== ARHGAP1 (Uncharacterized protein), Cavia porcellus ==

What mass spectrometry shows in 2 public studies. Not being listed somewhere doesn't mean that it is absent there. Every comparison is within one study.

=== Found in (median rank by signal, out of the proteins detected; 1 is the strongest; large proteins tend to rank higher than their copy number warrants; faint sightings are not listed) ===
choroid [rank 390 of 6700 (1 study)]
sclera [rank 610 of 6100 (1 study)]
retina [rank 990 of 6600 (1 study)]
cochlea [rank 740 of 1300 (1 study)]